**Death domain-containing membrane protein NRADD (Nradd), Rattus norvegicus**

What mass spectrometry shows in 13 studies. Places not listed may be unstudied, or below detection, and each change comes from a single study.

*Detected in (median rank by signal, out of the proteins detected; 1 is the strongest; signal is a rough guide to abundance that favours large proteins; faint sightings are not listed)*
bone marrow mesenchymal stromal cells; no. 1100 of 7300 (1 study)
atrial cardiomyocytes; no. 2000 of 4400 (1 study)
heart primordium; no. 3000 of 7200 (1 study)
astrocytes; no. 2200 of 3700 (1 study)
primitive heart tube; no. 3100 of 7100 (1 study)
cardiomyocytes; no. 2500 of 4000 (1 study)
neurointermediate lobe of pituitary; no. 4000 of 7400 (2 studies, 3300 to 4700)
cultured neuronal cells; no. 4300 of 6300 (1 study)

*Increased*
Tbx18 transduction vs GFP transduction — neonatal rat ventricular myocytes in culture — 1.3x (n=5)
VAMP7 knockout vs wild type — secreted proteins in the culture medium of rat PC12 cells — 3.8x (n=3)

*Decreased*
angiotumoroid (tumor cells plus microvascular fragments) vs tumor cell spheroid — angiotumoroids of primary rat breast tumor cells co-cultured with adipose-derived microvascular fragments in low-attachment culture vs spheroids of primary rat breast tumor cells grown in low-attachment culture — 1.6x (n=4)
thapsigargin 200 nM (24 h) vs untreated — rat INS-1E insulinoma cells — 1.4x (n=2)
1 day of differentiation vs undifferentiated myoblasts — membrane-enriched fraction of rat L6 myoblast cell line differentiated into myotubes — 1.3x (n=3)
3 days of differentiation vs undifferentiated myoblasts — membrane-enriched fraction of rat L6 myoblast cell line differentiated into myotubes — 1.8x (n=3)
7-day myotubes vs undifferentiated myoblasts — membrane-enriched fraction of rat L6 myoblast cell line differentiated into myotubes — 3x (n=3)